Metabolites identified in Arabidopsis thaliana tt4-2 chalcone synthase mutant plants

The tt4-2 mutant of Arabidopsis thaliana lacks a functional chalcone synthase, the enzyme that condenses p-coumaroyl-CoA with three malonyl-CoA units to start flavonoid biosynthesis. These plants therefore cannot make flavonoids such as kaempferol or anthocyanins. In the study they are the background for expressing kava polyketide synthases.

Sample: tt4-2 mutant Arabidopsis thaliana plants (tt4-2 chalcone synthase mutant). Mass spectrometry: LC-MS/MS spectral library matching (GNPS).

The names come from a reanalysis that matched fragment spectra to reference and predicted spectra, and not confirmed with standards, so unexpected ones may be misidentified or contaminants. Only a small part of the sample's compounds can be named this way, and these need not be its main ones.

7-Methylsulfinylheptyl isothiocyanate; Agmatine; Arginine; Asparaginyl-phenylalanine; Aspartic acid; Citric acid; Citrulline; Glutamic acid; Glutamine; Glycerophosphocholine; Loliolide; Methionine; N-Acetylglutamic acid; N-Acetyltryptophan; Pantothenic acid; Serine; Sinapic acid; Sinapoyl malate; Spermidine.
Spermine; Sulforaphane; Syringaldehyde; Tyrosine.

Dihydrokaempferol, a flavonoid intermediate, is not among the matches, as expected for a plant without chalcone synthase. Sinapoyl malate and sinapic acid, made by a separate branch of phenylpropanoid metabolism, were still matched, as were the glucosinolate-derived isothiocyanates sulforaphane and 7-methylsulfinylheptyl isothiocyanate.